# Protein content of mouse Myc-CaP prostate cancer cells [1-323 of 1294]

Myc-CaP is a mouse prostate adenocarcinoma cell line derived from a tumour in a transgenic mouse that overexpresses MYC in the prostate; its Pten gene is intact. Whole cells were lysed in detergent buffer, the proteins separated on a gel and digested with trypsin, and peptides identified by LC-MS/MS. Amounts were estimated by normalized spectral counting.

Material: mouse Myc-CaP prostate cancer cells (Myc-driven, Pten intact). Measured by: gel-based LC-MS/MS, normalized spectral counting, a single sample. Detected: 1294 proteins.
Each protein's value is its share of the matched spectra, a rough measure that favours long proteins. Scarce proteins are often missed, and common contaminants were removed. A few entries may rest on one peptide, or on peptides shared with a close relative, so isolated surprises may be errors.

1. Ahnak – Protein Ahnak  3.5%
2. Myh9 – Myosin-9  1.7%
3. Eno1 – Alpha-enolase  1.5%
4. Pkm – Pyruvate kinase PKM  1.3%
5. Aldh1a1 – Aldehyde dehydrogenase 1A1  1.1%
6. Eef2 – Elongation factor 2  0.99%
7. Pgk1 – Phosphoglycerate kinase 1  0.89%
8. Hsp90ab1 – Heat shock protein HSP 90-beta  0.89%
9. Flna – Filamin, alpha  0.87%
10. Gapdh – Glyceraldehyde-3-phosphate dehydrogenase  0.82%
11. Myh10 – Myosin-10  0.79%
12. Ppia – Peptidyl-prolyl cis-trans isomerase A  0.71%
13. Actb – A-X actin  0.7%
14. Anxa1 – Annexin A1  0.69%
15. Ncl – Nucleolin  0.69%
16. Hsp90aa1 – Heat shock protein HSP 90-alpha  0.68%
17. Hspd1 – 60 kDa heat shock protein, mitochondrial  0.65%
18. Fasn – Fatty acid synthase  0.62%
19. Aldoa – Fructose-bisphosphate aldolase A  0.62%
20. Hspa8 – Heat shock cognate 71 kDa protein  0.61%
21. Hsp90b1 – Endoplasmin  0.6%
22. Eef1a1 – Elongation factor 1-alpha 1  0.59%
23. Rps27a – Ubiquitin-ribosomal protein eS31 fusion protein  0.59%
24. Aldh1a7 – Aldehyde dehydrogenase, cytosolic 1  0.58%
25. Gsn – Gelsolin, isoform CRA_c  0.55%
26. Vcl – Vinculin  0.54%
27. Cltc – Clathrin heavy chain  0.54%
28. Cad – Multifunctional protein CAD  0.52%
29. Uba1 – Ubiquitin-like modifier-activating enzyme 1  0.49%
30. Prdx1 – Peroxiredoxin-1  0.45%
31. Tln1 – Talin-1  0.44%
32. Atp5f1a – ATP synthase F(1) complex subunit alpha, mitochondrial  0.44%
33. Eif3a – Eukaryotic translation initiation factor 3 subunit A  0.43%
34. Atp1a1 – Sodium/potassium-transporting ATPase subunit alpha-1  0.43%
35. Tuba1c – Tubulin alpha-1C chain  0.43%
36. Hspa5 – Endoplasmic reticulum chaperone BiP  0.42%
37. Tubb3 – Tubulin beta-3 chain  0.42%
38. Mybbp1a – Myb-binding protein 1A  0.42%
39. Atp5f1b – ATP synthase F(1) complex catalytic subunit beta, mitochondrial  0.41%
40. P4hb – Protein disulfide-isomerase  0.4%
41. Dync1h1 – Cytoplasmic dynein 1 heavy chain 1  0.4%
42. Mthfd1 – C-1-tetrahydrofolate synthase, cytoplasmic  0.39%
43. Snd1 – Staphylococcal nuclease domain-containing protein 1  0.39%
44. Mdh2 – Malate dehydrogenase, mitochondrial  0.38%
45. Eprs1 – Glutamyl-prolyl-tRNA synthetase  0.37%
46. Tubb6 – Tubulin beta-6 chain  0.36%
47. Hspa4 – Heat shock protein 4  0.36%
48. Npm1 – Nucleophosmin 1  0.35%
49. Gcn1 – Stalled ribosome sensor GCN1  0.33%
50. Flnb – Filamin-B  0.33%
51. Ezr – Ezrin  0.33%
52. Anxa2 – Annexin A2  0.33%
53. Pdia3 – Protein disulfide-isomerase A3  0.32%
54. Lmna – Prelamin-A/C  0.32%
55. Plec – Plectin  0.31%
56. Hspa9 – Stress-70 protein, mitochondrial  0.3%
57. Q61852 – Smooth muscle gamma-actin  0.29%
58. Msn – Moesin  0.29%
59. Ldha – L-lactate dehydrogenase A chain  0.29%
60. Cct2 – T-complex protein 1 subunit beta  0.29%
61. Lonp1 – Lon protease homolog, mitochondrial  0.29%
62. Tagln2 – Transgelin-2  0.28%
63. Ipo5 – Importin-5  0.28%
64. Tpi1 – Triosephosphate isomerase  0.27%
65. Cct6a – T-complex protein 1 subunit zeta  0.27%
66. Rps19 – Small ribosomal subunit protein eS19  0.27%
67. Sptan1 – Spectrin alpha chain, non-erythrocytic 1  0.27%
68. Iqgap1 – Ras GTPase-activating-like protein IQGAP1  0.26%
69. Tkt – Transketolase  0.26%
70. Pgam1 – Phosphoglycerate mutase 1  0.26%
71. Hspb1 – Heat shock protein beta-1  0.26%
72. Rps3 – Small ribosomal subunit protein uS3  0.25%
73. Gpi – Glucose-6-phosphate isomerase  0.25%
74. Rps16 – Rps16 protein  0.24%
75. Prdx2 – Peroxiredoxin-2  0.24%
76. Anxa3 – Annexin A3  0.24%
77. Hyou1 – Hypoxia up-regulated protein 1  0.24%
78. Rpl4 – Large ribosomal subunit protein uL4  0.23%
79. Khsrp – Far upstream element-binding protein 2  0.23%
80. Cct4 – T-complex protein 1 subunit delta  0.23%
81. Anxa5 – Annexin A5  0.23%
82. Tcp1 – T-complex protein 1 subunit alpha  0.23%
83. Cfl1 – Cofilin-1  0.23%
84. Lrpprc – Leucine-rich PPR motif-containing protein, mitochondrial  0.22%
85. Ganab – Alpha glucosidase 2 alpha neutral subunit  0.22%
86. Phgdh – D-3-phosphoglycerate dehydrogenase  0.22%
87. Cct7 – T-complex protein 1 subunit eta  0.22%
88. Gart – Trifunctional purine biosynthetic protein adenosine-3  0.21%
89. Actn4 – Alpha-actinin-4  0.21%
90. Akr1b1 – Aldo-keto reductase family 1 member B1  0.21%
91. Ywhaz – 14-3-3 protein zeta/delta  0.21%
92. Pabpc1 – Polyadenylate-binding protein 1  0.21%
93. Pdcd6ip – Pdcd6ip protein  0.21%
94. Myof – Myof protein  0.21%
95. Hdlbp – Vigilin  0.21%
96. Rps5 – Small ribosomal subunit protein uS7  0.21%
97. Acly – ATP-citrate synthase  0.21%
98. Cct5 – T-complex protein 1 subunit epsilon  0.21%
99. Rps2 – Small ribosomal subunit protein uS5  0.21%
100. S100a6 – Protein S100-A6  0.2%
101. Slc25a5 – ADP/ATP translocase 2  0.2%
102. Rps3a – Small ribosomal subunit protein eS1  0.2%
103. Rdx – Radixin  0.2%
104. Calr – Calreticulin  0.2%
105. Hspe1 – 10 kDa heat shock protein, mitochondrial  0.2%
106. Atp5po – ATP synthase peripheral stalk subunit OSCP, mitochondrial  0.2%
107. Sptbn1 – Spectrin beta chain, non-erythrocytic 1  0.2%
108. Actn1 – Alpha actinin 1a  0.2%
109. Psmd2 – 26S proteasome non-ATPase regulatory subunit 2  0.2%
110. Rpl26 – 60S ribosomal protein L26  0.2%
111. Eif4g1 – Eukaryotic translation initiation factor 4 gamma 1  0.19%
112. Copa – Coatomer subunit alpha  0.19%
113. Rpl3 – Large ribosomal subunit protein uL3  0.19%
114. Hspa1a – Heat shock 70 kDa protein 1A  0.19%
115. Pdia6 – Protein disulfide-isomerase A6  0.19%
116. Nme2 – Nucleoside diphosphate kinase B  0.19%
117. Rpl5 – Large ribosomal subunit protein uL18  0.18%
118. Selenbp1 – Methanethiol oxidase  0.18%
119. Vars1 – Valine--tRNA ligase  0.18%
120. Got2 – Aspartate aminotransferase, mitochondrial  0.18%
121. Slc25a4 – ADP/ATP translocase 1  0.18%
122. Rpl28 – Large ribosomal subunit protein eL28  0.18%
123. Hmgb1 – High mobility group protein B1  0.18%
124. Cct3 – T-complex protein 1 subunit gamma  0.18%
125. Rpl6 – Large ribosomal subunit protein eL6  0.18%
126. Mars1 – Methionine--tRNA ligase, cytoplasmic  0.18%
127. Kpnb1 – Importin subunit beta-1  0.18%
128. Park7 – Parkinson disease protein 7 homolog  0.17%
129. Sfpq – Splicing factor, proline- and glutamine-rich  0.17%
130. Cand1 – Cullin-associated NEDD8-dissociated protein 1  0.17%
131. Eif3c – Eukaryotic translation initiation factor 3 subunit C  0.17%
132. Eef1g – Elongation factor 1-gamma  0.17%
133. Shmt2 – Serine hydroxymethyltransferase, mitochondrial  0.17%
134. Rpl7a – Large ribosomal subunit protein eL8  0.17%
135. Ptbp1 – Polypyrimidine tract binding protein 1  0.17%
136. Mcm6 – DNA replication licensing factor MCM6  0.17%
137. Hk1 – Hexokinase-1  0.16%
138. Pfn1 – Profilin-1  0.16%
139. Trim28 – Transcription intermediary factor 1-beta  0.16%
140. Nme1 – Nucleoside diphosphate kinase A  0.16%
141. Pygb – Glycogen phosphorylase, brain form  0.16%
142. Rrbp1 – Ribosome-binding protein 1  0.16%
143. H1-2 – Histone H1.2  0.16%
144. Psat1 – Phosphoserine aminotransferase  0.16%
145. Rps18 – 40S ribosomal protein S18  0.16%
146. Mcm2 – DNA replication licensing factor MCM2  0.15%
147. Ddb1 – DNA damage-binding protein 1  0.15%
148. Eif3b – Eukaryotic translation initiation factor 3 subunit B  0.15%
149. Cct8 – T-complex protein 1 subunit theta  0.15%
150. rps14 – Ribosomal protein S14  0.15%
151. Idh2 – Isocitrate dehydrogenase [NADP], mitochondrial  0.15%
152. Hnrnpu – Heterogeneous nuclear ribonucleoprotein U  0.15%
153. Hmgb2 – High mobility group protein B2  0.15%
154. Rps9 – 40S ribosomal protein S9  0.15%
155. Psmd1 – 26S proteasome non-ATPase regulatory subunit 1  0.15%
156. Lgals1 – Galectin-1  0.15%
157. Mcm3 – DNA replication licensing factor MCM3  0.15%
158. Dut – Deoxyuridine 5'-triphosphate nucleotidohydrolase  0.14%
159. Ckap4 – Cytoskeleton-associated protein 4  0.14%
160. Sec31a – Protein transport protein Sec31A  0.14%
161. H1-3 – Histone H1.3  0.14%
162. V9GWY0 – 40S ribosomal protein S4  0.14%
163. Cnn3 – Calponin-3  0.14%
164. Phb1 – Prohibitin 1  0.14%
165. Naa15 – N-alpha-acetyltransferase 15, NatA auxiliary subunit  0.14%
166. Mthfd1l – Monofunctional C1-tetrahydrofolate synthase, mitochondrial  0.14%
167. Adh7 – Alcohol dehydrogenase class 4  0.14%
168. Hnrnpf – Heterogeneous nuclear ribonucleoprotein F  0.14%
169. Stmn1 – Stathmin  0.14%
170. Itgb1 – Integrin beta-1  0.14%
171. F6SVV1 – Protein Gm9493  0.13%
172. Hadha – Trifunctional enzyme subunit alpha, mitochondrial  0.13%
173. Rpl7 – Large ribosomal subunit protein uL30  0.13%
174. Copb1 – Coatomer subunit beta  0.13%
175. Pdia4 – Protein disulfide-isomerase A4  0.13%
176. Npepps – Puromycin-sensitive aminopeptidase  0.13%
177. Aldoc – Fructose-bisphosphate aldolase C  0.13%
178. Tpm3 – Tpm3 protein  0.13%
179. Rpl12 – Large ribosomal subunit protein uL11  0.13%
180. Rbp1 – Retinol-binding protein 1  0.13%
181. Ppib – Peptidyl-prolyl cis-trans isomerase B  0.13%
182. Hk2 – Hexokinase-2  0.13%
183. Ddx3x – ATP-dependent RNA helicase DDX3X  0.13%
184. H1-4 – Histone H1.4  0.13%
185. Pfas – Phosphoribosylformylglycinamidine synthase  0.13%
186. Rps17 – Small ribosomal subunit protein eS17  0.12%
187. Hsph1 – Heat shock protein 105 kDa  0.12%
188. Aars1 – Alanine--tRNA ligase, cytoplasmic  0.12%
189. Atic – Bifunctional purine biosynthesis protein ATIC  0.12%
190. Ywhaq – 14-3-3 protein theta  0.12%
191. Rplp0 – Large ribosomal subunit protein uL10  0.12%
192. Cse1l – Exportin-2  0.12%
193. Rpl18a – Large ribosomal subunit protein eL20  0.12%
194. Pcbp2 – Poly(RC) binding protein 2  0.12%
195. Gdi2 – Rab GDP dissociation inhibitor beta  0.12%
196. Rpsa – Small ribosomal subunit protein uS2  0.12%
197. Ddx5 – Probable ATP-dependent RNA helicase DDX5  0.12%
198. Samhd1 – Deoxynucleoside triphosphate triphosphohydrolase SAMHD1  0.12%
199. Nedd4 – E3 ubiquitin-protein ligase NEDD4  0.12%
200. Gldc – Glycine dehydrogenase (decarboxylating), mitochondrial  0.12%
201. Hspa4l – Heat shock 70 kDa protein 4L  0.12%
202. Rac1 – RAS-related C3 botulinum substrate 1, isoform CRA_a  0.12%
203. Pebp1 – Phosphatidylethanolamine-binding protein 1  0.12%
204. Hprt1 – Hypoxanthine-guanine phosphoribosyltransferase  0.12%
205. Sf3b3 – Splicing factor 3B subunit 3  0.11%
206. Itga3 – Integrin alpha-3  0.11%
207. Cfl2 – Cofilin-2  0.11%
208. Srrm2 – Serine/arginine repetitive matrix protein 2  0.11%
209. Rps10 – Small ribosomal subunit protein eS10  0.11%
210. Tpt1 – Translationally-controlled tumor protein  0.11%
211. Gtf2i – General transcription factor II-I  0.11%
212. Pgd – 6-phosphogluconate dehydrogenase, decarboxylating  0.11%
213. Uchl1 – Ubiquitin carboxyl-terminal hydrolase isozyme L1  0.11%
214. Dld – Dihydrolipoyl dehydrogenase, mitochondrial  0.11%
215. Capg – Capping protein (Actin filament), gelsolin-like  0.11%
216. Ahcy – Adenosylhomocysteinase  0.11%
217. Dars1 – Aspartate--tRNA ligase, cytoplasmic  0.11%
218. Aldh6a1 – Methylmalonate-semialdehyde/malonate-semialdehyde dehydrogenase [acylating], mitochondrial  0.11%
219. Pcna – Proliferating cell nuclear antigen  0.11%
220. Glg1 – Golgi apparatus protein 1  0.1%
221. Myo1c – Unconventional myosin-Ic  0.1%
222. Rpl13 – Large ribosomal subunit protein eL13  0.1%
223. Mcm4 – DNA replication licensing factor MCM4  0.1%
224. Gstp1 – Glutathione S-transferase P 1  0.1%
225. Canx – Calnexin  0.1%
226. Ywhah – 14-3-3 protein eta  0.1%
227. Prdx4 – Peroxiredoxin-4  0.1%
228. Rps6 – 40S ribosomal protein S6  0.1%
229. Fkbp1a – Peptidyl-prolyl cis-trans isomerase FKBP1A  0.1%
230. E9PZB3 – Protein Gm5093  0.099%
231. Anpep – Aminopeptidase N  0.099%
232. Glud1 – Glutamate dehydrogenase 1, mitochondrial  0.099%
233. Dstn – Destrin  0.096%
234. Cox4i1 – Cytochrome c oxidase subunit 4 isoform 1, mitochondrial  0.096%
235. Hnrnph1 – Heterogeneous nuclear ribonucleoprotein H  0.096%
236. Sod1 – Superoxide dismutase [Cu-Zn]  0.096%
237. Caprin1 – Caprin-1  0.096%
238. Ywhae – 14-3-3 protein epsilon  0.096%
239. Ddx46 – Probable ATP-dependent RNA helicase DDX46  0.096%
240. Mdh1 – Malate dehydrogenase, cytoplasmic  0.094%
241. Slc25a3 – Solute carrier family 25 member 3  0.094%
242. Ap2b1 – AP-2 complex subunit beta  0.094%
243. Vdac1 – Non-selective voltage-gated ion channel VDAC1  0.094%
244. Rab1b – Ras-related protein Rab-1B  0.094%
245. Aprt – Adenine phosphoribosyltransferase  0.094%
246. Rpl36 – Large ribosomal subunit protein eL36  0.094%
247. Stip1 – Stress-induced-phosphoprotein 1  0.094%
248. Tpm1 – Tropomyosin 1, alpha, isoform CRA_c  0.094%
249. Cs – Citrate synthase, mitochondrial  0.091%
250. Smc2 – Structural maintenance of chromosomes protein 2  0.091%
251. Paics – Bifunctional phosphoribosylaminoimidazole carboxylase/phosphoribosylaminoimidazole succinocarboxamide synthetase  0.091%
252. Copg1 – Coatomer subunit gamma-1  0.091%
253. Rhoa – Transforming protein RhoA  0.091%
254. Tpp2 – Tripeptidyl-peptidase 2  0.091%
255. Upf1 – Regulator of nonsense transcripts 1  0.091%
256. G6pdx – Glucose-6-phosphate 1-dehydrogenase X  0.091%
257. Ide – Insulin degrading enzyme  0.091%
258. Rpn1 – Dolichyl-diphosphooligosaccharide--protein glycosyltransferase subunit 1  0.089%
259. Fabp5 – Fatty acid-binding protein 5  0.089%
260. Ipo4 – Importin-4  0.089%
261. Ywhab – 14-3-3 protein beta/alpha  0.089%
262. Slc3a2 – Amino acid transporter heavy chain SLC3A2  0.089%
263. Sdha – Succinate dehydrogenase [ubiquinone] flavoprotein subunit, mitochondrial  0.089%
264. Rcc2 – Protein RCC2  0.089%
265. Set – Protein SET  0.087%
266. Kif5b – Kinesin-1 heavy chain  0.087%
267. Pfkl – ATP-dependent 6-phosphofructokinase, liver type  0.087%
268. Impdh2 – Inosine-5'-monophosphate dehydrogenase 2  0.087%
269. Rpl34 – Large ribosomal subunit protein eL34  0.087%
270. Rars1 – Arginine--tRNA ligase, cytoplasmic  0.087%
271. Txn – Thioredoxin  0.087%
272. Mif – Macrophage migration inhibitory factor  0.087%
273. Tpr – Nucleoprotein TPR  0.087%
274. Rpl30 – Rpl30 protein  0.087%
275. Ap2a2 – AP-2 complex subunit alpha-2  0.087%
276. Lars1 – Leucine--tRNA ligase, cytoplasmic  0.087%
277. H2ac15 – Histone H2A type 1-K  0.087%
278. Map4 – Microtubule-associated protein 4  0.087%
279. Eftud2 – 116 kDa U5 small nuclear ribonucleoprotein component  0.084%
280. Lap3 – Cytosol aminopeptidase  0.084%
281. Gars1 – Glycine--tRNA ligase  0.084%
282. Anp32a – Acidic leucine-rich nuclear phosphoprotein 32 family member A  0.084%
283. Ddx17 – Probable ATP-dependent RNA helicase DDX17  0.084%
284. Pfkp – ATP-dependent 6-phosphofructokinase, platelet type  0.084%
285. Rpl10a – Ribosomal protein  0.084%
286. Psmd3 – 26S proteasome non-ATPase regulatory subunit 3  0.084%
287. Mtco2 – Cytochrome c oxidase subunit 2  0.082%
288. Kpna2 – Importin subunit alpha-1  0.082%
289. Rps23 – Ribosomal protein S23  0.082%
290. Btf3 – Transcription factor BTF3  0.082%
291. Anp32b – Acidic leucine-rich nuclear phosphoprotein 32 family member B  0.082%
292. Rab1a – Ras-related protein Rab-1A  0.082%
293. Rpl38 – Large ribosomal subunit protein eL38  0.082%
294. Rpl35a – Large ribosomal subunit protein eL33  0.082%
295. H2bc9 – Histone H2B type 1-H  0.082%
296. Rpl18 – Large ribosomal subunit protein eL18  0.082%
297. Rbm3 – RNA-binding protein 3  0.079%
298. Ap2a1 – AP-2 complex subunit alpha-1  0.079%
299. Snrnp200 – U5 small nuclear ribonucleoprotein 200 kDa helicase  0.079%
300. Nnt – NAD(P) transhydrogenase, mitochondrial  0.079%
301. G3bp1 – Ras GTPase-activating protein-binding protein 1  0.079%
302. Iars1 – Isoleucine--tRNA ligase, cytoplasmic  0.079%
303. Rpn2 – Ribophorin  0.079%
304. Arhgdia – Rho GDP-dissociation inhibitor 1  0.079%
305. Hsd17b10 – 17beta-hydroxysteroid dehydrogenase type 10/short chain L-3-hydroxyacyl-CoA dehydrogenase  0.077%
306. Rpl32 – Ribosomal protein L32  0.077%
307. Xpo1 – Exportin-1  0.077%
308. Eef1d – Elongation factor 1-delta  0.077%
309. Ugdh – UDP-glucose 6-dehydrogenase  0.077%
310. Sri – Sorcin  0.077%
311. Tmed10 – Transmembrane emp24 domain-containing protein 10  0.077%
312. Psmd11 – 26S proteasome non-ATPase regulatory subunit 11  0.077%
313. Rps12 – Small ribosomal subunit protein eS12  0.077%
314. Ppp2r1a – Serine/threonine-protein phosphatase 2A 65 kDa regulatory subunit A alpha isoform  0.077%
315. Trap1 – Heat shock protein 75 kDa, mitochondrial  0.077%
316. Uso1 – General vesicular transport factor p115  0.074%
317. S100a10 – Protein S100-A10  0.074%
318. Eif3l – Eukaryotic translation initiation factor 3 subunit L  0.074%
319. Pgm1 – Phosphoglucomutase-1  0.074%
320. Krt19 – Keratin, type I cytoskeletal 19  0.074%
321. Parp1 – Poly (ADP-ribose) polymerase family, member 1  0.074%
322. Cox5a – Cytochrome c oxidase subunit 5A, mitochondrial  0.074%
323. Cox5b – Cytochrome c oxidase subunit 5B, mitochondrial  0.074%

Glycolytic enzymes (enolase, pyruvate kinase, Pgk1, Gapdh, aldolase), heat shock chaperones and cytoskeletal proteins such as non-muscle myosins, filamin A and actin dominate, as expected for a cultured cell line. The aldehyde dehydrogenases Aldh1a1 and Aldh1a7 also rank high. Spectral counting tends to favour very large proteins, which may partly explain why Ahnak, Myh9 and filamin A rank so high.